== Probable mitochondrial pyruvate carrier 1 (mpc1), Schizosaccharomyces pombe ==

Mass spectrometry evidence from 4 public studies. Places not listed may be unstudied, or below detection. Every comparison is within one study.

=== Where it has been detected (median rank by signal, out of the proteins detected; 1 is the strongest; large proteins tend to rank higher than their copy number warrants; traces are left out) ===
• cultured cells  rank 1200 of 2400 (3 studies, 1100 to 1600)

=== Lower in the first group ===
• Schizosaccharomyces pombe whole-cell lysates; phosphate-free medium for 8 h vs before starvation: 1.6x
• Schizosaccharomyces pombe whole-cell lysates; phosphate-free medium for 12 h vs before starvation: 1.4x
• Schizosaccharomyces pombe whole-cell lysates; phosphate-free medium for 24 h vs before starvation: 1.4x